**Proximity partners of Zika virus prM/M protein in human HEK293 cells (BioID)**

prM is the precursor of the Zika virus membrane (M) protein. It chaperones the envelope protein and is cleaved by furin to M as virions mature through the secretory pathway. The prM/M sequence was fused to the BirA biotin ligase at either end and expressed on induction in T-REx HEK293 cells. Biotinylated neighbours were captured on streptavidin and compared with negative-control BioID samples.

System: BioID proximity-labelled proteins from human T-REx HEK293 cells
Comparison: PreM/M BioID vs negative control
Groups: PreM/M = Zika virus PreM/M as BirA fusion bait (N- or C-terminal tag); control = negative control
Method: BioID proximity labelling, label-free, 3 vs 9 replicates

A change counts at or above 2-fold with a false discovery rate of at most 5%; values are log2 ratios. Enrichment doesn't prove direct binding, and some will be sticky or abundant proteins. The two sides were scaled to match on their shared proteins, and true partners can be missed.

Of 9313 proteins tested, 36 were enriched.

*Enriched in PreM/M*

| gene | description | log2 fold change | consistent replicates |
| --- | --- | --- | --- |
| BAG6 | Large proline-rich protein BAG6 | +6.4 | 3/3 |
| PDIA4 | Protein disulfide-isomerase A4 | +5.0 | 3/3 |
| NDC1 | Nucleoporin NDC1 | +4.6 | 3/3 |
| HUWE1 | E3 ubiquitin-protein ligase HUWE1 | +4.5 | 3/3 |
| ISOC2 | Isochorismatase domain-containing protein 2 | +4.4 | 3/3 |
| SPCS2 | Signal peptidase complex subunit 2 | +4.4 | 3/3 |
| GET4 | Golgi to ER traffic protein 4 homolog | +4.4 | 3/3 |
| FAF2 | FAS-associated factor 2 | +4.0 | 3/3 |
| PDIA3 | Protein disulfide-isomerase A3 | +4.0 | 3/3 |
| AAAS | Aladin | +3.9 | 3/3 |
| CLTC | Clathrin heavy chain 1 | +3.9 | 3/3 |
| DHRS7 | Dehydrogenase/reductase SDR family member 7 | +3.8 | 3/3 |
| SLC25A46 | Mitochondrial outer membrane protein SLC25A46 | +3.8 | 3/3 |
| CYP51A1 | Lanosterol 14-alpha demethylase | +3.8 | 3/3 |
| UTP15 | U3 small nucleolar RNA-associated protein 15 homolog | +3.7 | 3/3 |
| TMEM201 | Transmembrane protein 201 | +3.6 | 3/3 |
| AFG3L2 | Mitochondrial inner membrane m-AAA protease component AFG3L2 | +3.6 | 3/3 |
| GRAMD1A | Protein Aster-A | +3.6 | 3/3 |
| SRRM2 | Serine/arginine repetitive matrix protein 2 | +3.6 | 3/3 |
| UBL4A | Ubiquitin-like protein 4A | +3.5 | 3/3 |
| CALR | Calreticulin | +3.5 | 3/3 |
| P4HB | Protein disulfide-isomerase | +3.4 | 3/3 |
| ERLIN1 | Erlin-1 | +3.4 | 3/3 |
| MTARC2 | Mitochondrial amidoxime reducing component 2 | +3.4 | 3/3 |
| HSP90B1 | Endoplasmin | +3.3 | 3/3 |
| BAG2 | BAG family molecular chaperone regulator 2 | +3.2 | 3/3 |
| LRRC8D | Volume-regulated anion channel subunit LRRC8D | +3.0 | 3/3 |
| ABCD3 | ATP-binding cassette sub-family D member 3 | +2.9 | 3/3 |
| ACACA | Acetyl-CoA carboxylase 1 | +2.9 | 3/3 |
| SEC11A | Signal peptidase complex catalytic subunit SEC11A | +2.9 | 3/3 |
| RPL18A | Large ribosomal subunit protein eL20 | +2.8 | 3/3 |
| ATAD1 | Outer mitochondrial transmembrane helix translocase | +2.6 | 3/3 |
| MIA3 | Transport and Golgi organization protein 1 homolog | +2.6 | 3/3 |
| CANX | Calnexin | +2.5 | 3/3 |
| PGRMC2 | Membrane-associated progesterone receptor component 2 | +2.3 | 3/3 |
| RPN1 | Dolichyl-diphosphooligosaccharide--protein glycosyltransferase subunit 1 | +1.8 | 3/3 |

BAG6 is the most enriched protein, together with its partners GET4 and UBL4A. This complex handles tail-anchored and mislocalized membrane proteins. ER folding factors are also enriched, including PDIA3, PDIA4, P4HB, calreticulin and endoplasmin (HSP90B1).